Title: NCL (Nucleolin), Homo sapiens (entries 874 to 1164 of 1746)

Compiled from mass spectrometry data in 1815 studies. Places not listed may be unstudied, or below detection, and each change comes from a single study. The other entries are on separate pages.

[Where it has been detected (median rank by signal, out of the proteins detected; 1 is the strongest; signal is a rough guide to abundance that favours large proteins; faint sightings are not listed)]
* amnion | no. 560 of 2100 (1 study)
* left ventricle | no. 860 of 5000 (5 studies, 470 to 1200)
* urine | no. 610 of 2500 (2 studies, 580 to 630)
* inner annulus fibrosus | no. 380 of 970 (1 study)
* white blood cells | no. 570 of 2100 (2 studies, 300 to 840)
* substantia nigra | no. 890 of 4800 (3 studies, 540 to 1300)
* heart left ventricle | no. 720 of 3100 (5 studies, 230 to 970)
* follicular fluid | no. 400 of 980 (1 study)
* surgical drain fluid | no. 540 of 1700 (1 study)
* skeletal muscle | no. 610 of 2100 (16 studies, middle half 450 to 670)
* tear fluid and conjunctival cells | no. 440 of 1100 (1 study)
* drain fluid | no. 520 of 1500 (1 study)
* skeletal muscle interstitial fluid | no. 270 of 380 (1 study)
* leukocytes | no. 410 of 880 (1 study)
* white matter | no. 610 of 2000 (6 studies, 210 to 770)
* parietal cortex | no. 840 of 3700 (1 study)
* CA1 region of hippocampus | no. 1000 of 5300 (1 study)
* left atrial appendage | no. 650 of 2200 (1 study)
* seminal vesicle | no. 600 of 1800 (1 study)
* duodenum | no. 510 of 1300 (2 studies, 360 to 670)
* soleus muscle | no. 970 of 4700 (2 studies, 660 to 1300)
* ocular surface | no. 570 of 1600 (1 study)
* cerebral arteries | no. 300 of 430 (1 study)
* myocardium | no. 770 of 2800 (1 study)
* heart | no. 780 of 2800 (5 studies, 270 to 1500)
* right atrial appendage | no. 950 of 3900 (1 study)
* aortic valve | no. 940 of 3800 (1 study)
* thrombus | no. 650 of 1800 (2 studies, 640 to 660)
* medulla oblongata | no. 850 of 2900 (1 study)
* nucleus pulposus | no. 460 of 830 (1 study)
* temporal lobe | no. 990 of 3800 (1 study)
* tear fluid | no. 920 of 3000 (5 studies, 350 to 1300)
* sputum | no. 750 of 1900 (2 studies, 740 to 760)
* NP/inner annulus fibrosus | no. 540 of 990 (1 study)
* amygdala | no. 720 of 1700 (1 study)
* 2-cell embryo | no. 1400 of 6100 (1 study)
* right ventricle myocardium | no. 900 of 2600 (1 study)
* germinal vesicle oocytes | no. 1400 of 6000 (1 study)
* bronchoalveolar lavage fluid (Homo sapiens with Severe acute respiratory syndrome coronavirus 2) | no. 480 of 720 (1 study)
* blood | no. 570 of 950 (1 study)
* appendix | no. 860 of 2000 (1 study)
* entorhinal cortex | no. 1300 of 4800 (1 study)
* carotid artery | no. 920 of 2200 (1 study)
* intervertebral disc | no. 740 of 1400 (1 study)
* intervertebral disc (Homo sapiens with Mycobacterium tuberculosis) | no. 780 of 1400 (1 study)
* perirhinal cortex | no. 1500 of 4900 (1 study)
* cerebrospinal fluid | no. 690 of 1000 (1 study)
* saliva (microbial community with Homo sapiens) | no. 800 of 1400 (1 study)
* type 2 skeletal muscle fibers | no. 960 of 1900 (1 study)
* temporal artery | no. 1400 of 4200 (1 study)
* lymph node | no. 1100 of 2000 (1 study)
* left ventricle myocardium | no. 1400 of 2700 (2 studies, 830 to 1900)
* type 1 skeletal muscle fibers | no. 1100 of 1900 (1 study)
* infected red blood cells (Plasmodium falciparum with Homo sapiens) | no. 1300 of 1900 (1 study)
* occipital artery | no. 2100 of 4200 (1 study)
* NCH82 cells | no. 1800 of 2600 (1 study)
* sperm | no. 2900 of 5000 (3 studies, 1100 to 3600)

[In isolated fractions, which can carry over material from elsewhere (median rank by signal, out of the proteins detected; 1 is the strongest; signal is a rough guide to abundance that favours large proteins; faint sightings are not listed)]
* HEK293T cells, microsomes | no. 1 of 6400 (1 study)
* colorectal cancer cell lines, culture medium | no. 2 of 4100 (1 study)
* Huh7 cells, cytoplasm | no. 3 of 5700 (1 study)
* HCT116 cells, nucleoli | no. 2 of 970 (1 study)
* lung cancer cell lines, culture medium | no. 5 of 4100 (1 study)
* HAP1 cells, nucleus | no. 4 of 2400 (1 study)
* MIA PaCa-2 cells, membranes | no. 4 of 2300 (1 study)
* OE21 cells, culture medium | no. 3 of 1200 (1 study)
* KU812 cells, RNA-binding proteome | no. 4 of 1400 (1 study)
* KM12L4a cells, culture medium | no. 8 of 2700 (1 study)
* K562 cells, NP-40-soluble fraction | no. 12 of 5400 (1 study)
* HEK293 cells, nucleoplasm | no. 10 of 3700 (2 studies, 8 to 12)
* LNCaP cells, extracellular vesicles | no. 11 of 3800 (1 study)
* NCI-H2081 cells, culture medium | no. 7 of 1400 (1 study)
* REH cells, nucleus | no. 7 of 1400 (1 study)
* SU-DHL-5 cells, chromatin | no. 12 of 3400 (1 study)
* pancreatic cancer cell lines, nucleus | no. 11 of 2800 (1 study)
* melanoma cells, 40S ribosomal subunits | no. 5 of 460 (1 study)
* MEG-01 cells, secretome | no. 14 of 2300 (1 study)
* kidney organoids, cellular fraction | no. 19 of 4100 (1 study)
* HEK293 cells, Sarkosyl-soluble fraction | no. 18 of 3300 (1 study)
* HEK293 cells, chromatin | no. 21 of 4500 (1 study)
* BEAS-2B cells, nucleus | no. 19 of 3600 (1 study)
* pancreatic cancer cells, culture medium | no. 12 of 1300 (1 study)
* PC-3 cells, membranes | no. 23 of 4600 (1 study)
* HEK293 cells, nucleus | no. 12 of 1200 (1 study)
* IMR-90 cells, insoluble fraction | no. 31 of 7300 (1 study)
* U2OS cells, microtubule-enriched residue | no. 20 of 2800 (1 study)
* HEK293T cells, polyG inclusions | no. 9 of 520 (1 study)
* U2OS cells, nucleus | no. 20 of 2300 (2 studies, 15 to 24)
* rhabdomyosarcoma cells, membranes | no. 27 of 4500 (1 study)
* Jurkat cells, nucleus | no. 18 of 1900 (1 study)
* H3255 cells, culture medium | no. 12 of 840 (1 study)
* HCT116 cells, membranes | no. 24 of 3100 (2 studies, 9 to 38)
* Huh7 cells, nucleus | no. 28 of 4200 (1 study)
* Huh7 cells, culture medium | no. 17 of 1400 (1 study)
* KBM-7 cells, chromatin | no. 26 of 3200 (1 study)
* BLaER1 cells, chromatin | no. 33 of 4800 (1 study)
* melanoma cells, 60S ribosomal subunits | no. 7 of 200 (1 study)
* naive pluripotent stem cells, chromatin | no. 38 of 5600 (1 study)
* pancreatic cancer stem cells, culture medium | no. 19 of 1400 (1 study)
* HCT116 cells, culture medium | no. 27 of 2400 (2 studies, 19 to 35)
* HL-60 cells, nucleus | no. 22 of 1600 (2 studies, 21 to 23)
* LS1034 cells, culture medium | no. 42 of 5700 (1 study)
* MIA PaCa-2 cells, culture medium | no. 29 of 2500 (3 studies, 16 to 92)
* pancreatic ductal adenocarcinoma cells, secretome | no. 32 of 3100 (1 study)
* pancreatic cancer cell lines, culture medium | no. 32 of 2900 (2 studies, 3 to 60)
* cancer-associated fibroblasts, culture medium | no. 39 of 4100 (1 study)
* A549 cells, nucleus | no. 24 of 1500 (1 study)
* HL-60 cells, SMA-resistant membranes | no. 23 of 1400 (1 study)
* SUIT-2 cells, culture medium | no. 28 of 1900 (1 study)
* HCC4018 cells, culture medium | no. 25 of 1500 (1 study)
* HEK293 cells, extracellular vesicles | no. 19 of 770 (1 study)
* HCT116 cells, nucleus | no. 38 of 3100 (4 studies, 21 to 380)
* MOLM-13 cells, mitochondria | no. 32 of 2100 (1 study)
* KG-1a cells, SMA-resistant membranes | no. 38 of 2700 (1 study)
* HCC4006 cells, culture medium | no. 22 of 850 (1 study)
* K562 cells, lysosomes | no. 47 of 3700 (1 study)
* HNSCC cell lines, culture medium | no. 43 of 3000 (1 study)
* MCF-7 cells, extracellular vesicles | no. 36 of 2000 (4 studies, 30 to 85)
* pancreatic cancer cell lines, cell surface | no. 48 of 3600 (1 study)
* HEK293 cells, exported nanoparticle-condensate complexes | no. 41 of 2500 (1 study)
* H1299 cells, nuclear inclusions | no. 48 of 3300 (1 study)
* RPE1 cells, DNA-protein cross-links | no. 39 of 2200 (1 study)
* T-47D cells, extracellular vesicles | no. 22 of 690 (1 study)
* SW1353 cells, ribosomes | no. 16 of 360 (1 study)
* 1411H cells, culture medium | no. 27 of 990 (1 study)
* MT-2 cells, culture medium (Homo sapiens with human T-lymphotropic virus 1) | no. 25 of 830 (1 study)
* NALM-6 cells, SMA-resistant membranes | no. 21 of 580 (1 study)
* U2OS cells, chromatin | no. 54 of 3600 (2 studies, 53 to 54)
* Man-13 embryonic stem cells, culture medium | no. 43 of 2300 (1 study)
* C-33 A cells, cytoplasm | no. 43 of 2300 (1 study)
* HEK293 cells, soluble fraction | no. 59 of 4300 (1 study)
* RPE1 cells, chromatin | no. 61 of 4600 (1 study)
* HEK293F cells, cytosol | no. 49 of 2900 (1 study)
* fetal cortex cerebroids, cellular CHAPS-soluble fraction | no. 49 of 2700 (1 study)
* kidney organoids, extracellular matrix | no. 56 of 3500 (1 study)
* breast cancer cell lines, culture medium | no. 36 of 1500 (1 study)
* neuroblastoma tumoroids, culture medium | no. 33 of 1200 (1 study)
* HCC4011 cells, culture medium | no. 28 of 850 (1 study)
* HEK293 cells, cytosol | no. 45 of 2200 (2 studies, 24 to 66)
* H69AR cells, membranes | no. 29 of 830 (1 study)
* fibroblasts, nucleus | no. 82 of 6600 (1 study)
* HD-MB03 cells, nucleus | no. 47 of 2200 (1 study)
* H522 cells, culture medium | no. 36 of 1300 (1 study)
* trophectoderm stem cells, nanovesicles | no. 47 of 2100 (1 study)
* BEAS-2B cells, cytoplasm | no. 64 of 3800 (1 study)
* fibroblasts, nucleus (Homo sapiens with Murine respirovirus) | no. 85 of 6600 (1 study)
* appendix, lysosome-enriched fraction | no. 49 of 2100 (1 study)
* MDA-MB-468 cells, culture medium | no. 53 of 2400 (1 study)
* U937 cells, culture medium | no. 50 of 2100 (1 study)
* NCI-H358 tumoroids, extracellular matrix extract | no. 55 of 2500 (1 study)
* induced pluripotent stem cells, culture medium | no. 44 of 1600 (1 study)
* HEK293T cells, FUS droplets | no. 55 of 2400 (1 study)
* RKO cells, culture medium | no. 54 of 2200 (1 study)
* H1975 cells, culture medium | no. 36 of 920 (2 studies, 33 to 38)
* NCI-H358 cells in decellularized lung scaffold, extracellular matrix extract (Homo sapiens with Rattus norvegicus) | no. 65 of 3000 (1 study)
* 3D bone model, culture medium | no. 57 of 2300 (1 study)
* PC-3 cells, extracellular vesicles | no. 72 of 3600 (1 study)
* COLO 205 cells, culture medium | no. 57 of 2200 (1 study)
* HEK293F cells, nucleus | no. 87 of 5100 (1 study)
* MCF7 cells, nucleus | no. 38 of 980 (1 study)
* MDA-MB-231 cells, culture medium | no. 61 of 2300 (4 studies, 41 to 190)
* JEG-3 cells, extracellular vesicles (Homo sapiens with Zika virus) | no. 51 of 1600 (1 study)
* K562 cells, SMA-resistant membranes | no. 34 of 710 (1 study)
* breast cancer bone metastatic cells, Dact1 condensates | no. 42 of 1100 (1 study)
* prostate cancer cells, culture medium | no. 82 of 3600 (2 studies, 80 to 84)
* Ewing sarcoma xenograft tumors, plasma membrane (Homo sapiens with Mus musculus) | no. 59 of 1800 (1 study)
* H1703 cells, culture medium | no. 46 of 1100 (1 study)
* iPSC-derived astrocytes, culture medium | no. 79 of 3100 (1 study)
* H1299 cells, extracellular vesicles | no. 36 of 640 (1 study)
* IGR37 cells, insoluble secretome fraction | no. 29 of 420 (1 study)
* HBEC34-KT cells, culture medium | no. 53 of 1400 (1 study)
* umbilical vein endothelial cells, mitochondria | no. 77 of 2900 (1 study)
* engineered vascular tissue, soluble extract | no. 130 of 8100 (1 study)
* JEG-3 cells, extracellular vesicles | no. 59 of 1600 (1 study)
* Jurkat cells, SMA-resistant membranes | no. 57 of 1500 (1 study)
* stomach, ultrafiltrate below 10 kDa | no. 61 of 1700 (1 study)
* LoVo cells, culture medium | no. 72 of 2100 (1 study)
* melanoma cells, 80S monosomes | no. 25 of 250 (1 study)
* tumoroids, culture medium | no. 44 of 760 (1 study)
* fibroblasts, cytosol (Homo sapiens with Murine respirovirus) | no. 120 of 5900 (1 study)
* HEK293T cells, virus-like particles | no. 20 of 150 (1 study)
* SW480 cells, culture medium | no. 98 of 3700 (2 studies, 59 to 140)
* fibroblasts, cytosol | no. 130 of 6100 (1 study)
* Huh7 cells, polysomes (Homo sapiens with Poliovirus) | no. 52 of 990 (1 study)
* K562 cells, lysosomal insoluble fraction | no. 100 of 3600 (1 study)
* MCF7 cells, cytosol | no. 48 of 810 (1 study)
* Huh7 cells, polysomes | no. 54 of 990 (1 study)
* MDA-MB-231 cells, nucleus | no. 120 of 4600 (1 study)
* cancer-associated myofibroblasts, culture medium | no. 55 of 1000 (1 study)
* MDS-L cells, nucleus | no. 85 of 2400 (1 study)
* HCT116 cells, cytoplasm | no. 100 of 3000 (2 studies, 11 to 190)
* BxPC-3 cells, culture medium | no. 93 of 2600 (1 study)
* cerebrospinal fluid, extracellular vesicles | no. 40 of 470 (1 study)
* H2228 cells, culture medium | no. 68 of 1300 (1 study)
* HS-5 cells, culture medium | no. 82 of 1900 (1 study)
* THP-1 macrophages, culture medium | no. 59 of 970 (3 studies, 55 to 160)
* BJ fibroblasts, protein aggregates | no. 73 of 1500 (1 study)
* U2OS cells, mitochondria | no. 87 of 2100 (1 study)
* MDA-MB-231 cells, membranes | no. 120 of 4300 (1 study)
* Huh7 cells, polysomes (Homo sapiens with Zika virus) | no. 60 of 960 (1 study)
* NGP cells, plasma membrane | no. 140 of 5500 (1 study)
* HEK293F cells, cytoplasm | no. 150 of 5700 (1 study)
* glioblastoma cells, culture medium | no. 95 of 2300 (2 studies, 65 to 120)
* U-87 MG cells, extracellular vesicles | no. 29 of 210 (1 study)
* LoVo cells, extracellular vesicles | no. 89 of 2000 (1 study)
* HEK293F cells, microsomes | no. 120 of 3500 (1 study)
* 16HBE14o- cells, extracellular vesicles | no. 59 of 830 (1 study)
* A549 cells, culture medium | no. 110 of 2900 (2 studies, 83 to 140)
* HaCaT cells, culture medium | no. 72 of 1200 (2 studies, 45 to 98)
* spinal microtissues, culture medium | no. 60 of 830 (1 study)
* SiHa cells, cytoplasm | no. 97 of 2200 (1 study)
* MDA-MB-231 cells, sheddome supernatant | no. 96 of 2100 (1 study)
* DiFi cells, supermeres | no. 70 of 1100 (2 studies, 68 to 72)
* Huh7 cells, polysomes (Homo sapiens with Dengue virus) | no. 63 of 880 (1 study)
* AC16 cells, extracellular vesicles | no. 97 of 2000 (1 study)
* activated naive B cells, cytoplasm | no. 51 of 560 (1 study)
* lung fibroblasts, extracellular matrix | no. 63 of 850 (1 study)
* activated naive B cells, organelles | no. 47 of 470 (1 study)
* SW1573 cells, culture medium | no. 68 of 970 (1 study)
* fibroblasts, ribosomes | no. 44 of 400 (1 study)
* HPDE cells, culture medium | no. 97 of 2000 (1 study)
* HEK293 cells, polysome fractions 9-10 | no. 120 of 2900 (1 study)
* cerebral organoids, extracellular vesicles | no. 80 of 1300 (1 study)
* iPSC-derived astrocytes, extracellular vesicles (Homo sapiens with JC polyomavirus) | no. 140 of 3600 (1 study)
* retina, RIPA buffer extract | no. 160 of 4600 (1 study)
* keratinocytes, culture medium | no. 97 of 1600 (1 study)
* OMM2.5 cells, extracellular vesicles | no. 96 of 1600 (1 study)
* THP-1 cells, culture medium | no. 110 of 2000 (1 study)
* retina, lysis buffer extract | no. 170 of 4400 (1 study)
* A431 cells, culture medium | no. 86 of 1100 (1 study)
* CD14+ monocytes, cell surface | no. 57 of 500 (1 study)
* SW480 cells, extracellular vesicles | no. 120 of 2000 (1 study)
* HEK293 cells, culture medium | no. 110 of 1900 (2 studies)
* KE-37 cells, centrosomes | no. 140 of 3000 (1 study)
* WI-26 fibroblasts, culture medium | no. 120 of 2000 (1 study)
* HepG2 cells, culture medium | no. 89 of 1100 (1 study)
* HUVEC, extracellular matrix deposit | no. 110 of 1700 (1 study)
* foreskin fibroblasts, cytoplasm | no. 210 of 5900 (1 study)
* HepG2 cells, mitochondria | no. 110 of 1700 (1 study)
* dental pulp stem cells, culture medium | no. 130 of 2300 (1 study)
* PANC-1 cells, culture medium | no. 110 of 1600 (3 studies, 28 to 120)
* brain, sarkosyl-insoluble fraction | no. 140 of 2500 (1 study)
* apoptotic bodies, extracellular vesicles | no. 130 of 2200 (1 study)
* pancreatic cells, culture medium | no. 54 of 370 (1 study)
* circulating angiogenic cells, culture medium | no. 95 of 1100 (1 study)
* HEK293 cells, polysome fractions 11-20 | no. 140 of 2300 (1 study)
* bronchial epithelial cells, mucus | no. 180 of 4000 (1 study)
* HUVEC, culture medium | no. 160 of 3100 (1 study)
* keratinocytes, integrin adhesion complexes | no. 110 of 1500 (1 study)
* pancreatic stellate cells, culture medium | no. 140 of 2100 (1 study)
* cerebral cortex, synaptoneurosomes | no. 220 of 5400 (1 study)
* nasal epithelial cells, mucus | no. 190 of 4000 (1 study)
* HT-29 cells, culture medium | no. 140 of 2200 (1 study)
* N/TERT keratinocytes, cell surface | no. 160 of 2800 (1 study)
* vascular smooth muscle cells, extracellular matrix | no. 67 of 480 (1 study)
* Caco-2 cells, culture medium | no. 140 of 2100 (2 studies, 91 to 190)
* COLO 205 cells, extracellular vesicles | no. 140 of 2100 (1 study)
* IMR-5 cells, plasma membrane | no. 210 of 4500 (1 study)
* stem cells from human exfoliated deciduous teeth, culture medium | no. 150 of 2100 (1 study)
* bone marrow mesenchymal stromal cells, culture medium | no. 140 of 1900 (1 study)
* endothelial cells, soluble fraction | no. 73 of 530 (1 study)
* glioblastoma cells, mitochondria-associated membranes | no. 280 of 7500 (1 study)
* AMO-1 cells, cell surface | no. 170 of 2600 (3 studies, 72 to 570)
* hippocampus, lysis buffer extract | no. 220 of 4300 (1 study)
* UL3 cells, acid-soluble proteins | no. 61 of 340 (1 study)
* aorta, anion exchange early peak | no. 120 of 1200 (1 study)
* SK-N-AS cells, plasma membrane | no. 220 of 4400 (1 study)
* HEp3 xenograft tumor, extracellular matrix (Homo sapiens with Mus musculus) | no. 46 of 180 (1 study)
* fetal cortex cerebroids, soluble ECM fraction | no. 180 of 2800 (1 study)
* vascular smooth muscle cells, extracellular vesicles | no. 220 of 3900 (1 study)
* HCT116 cells, mitochondria | no. 190 of 2700 (1 study)
* skin, cellular extract | no. 140 of 1500 (1 study)
* foreskin fibroblasts, nucleus | no. 240 of 4500 (1 study)
* A549 cells, cytosol | no. 53 of 210 (1 study)
* U2OS cells, mitochondria-enriched membranes | no. 230 of 3900 (1 study)
* HEK293T cells, extracellular vesicles | no. 180 of 2300 (4 studies, 95 to 190)
* MOLM-14 cells, extracellular vesicles | no. 200 of 2800 (1 study)
* mammary epithelial cells, ribosomes | no. 110 of 880 (1 study)
* umbilical vein endothelial cells, mitochondria (Homo sapiens with Acinetobacter baumannii) | no. 190 of 2600 (1 study)
* retina, extracellular vesicles | no. 140 of 1300 (1 study)
* endothelial cell-pericyte junctions, cell-cell junctions | no. 98 of 630 (1 study)
* Kelly cells, plasma membrane | no. 230 of 3400 (1 study)
* HF-TERT fibroblasts, cell surface (Homo sapiens with human cytomegalovirus) | no. 170 of 1700 (1 study)
* colorectal cancer organoids, culture medium | no. 240 of 3700 (1 study)
* hippocampus, RIPA buffer extract | no. 260 of 4200 (1 study)
* HPDE H6c7 cells, culture medium | no. 92 of 510 (1 study)
* neutrophils, cytosol | no. 160 of 1500 (1 study)
* HT-29 cells, extracellular vesicles | no. 200 of 2300 (1 study)
* blood vessel organoids, secretome | no. 93 of 510 (1 study)
* REH cells, cell surface | no. 200 of 2300 (1 study)
* HepaRG cells, culture medium | no. 100 of 640 (1 study)
* plasma cells, cell surface | no. 250 of 3500 (1 study)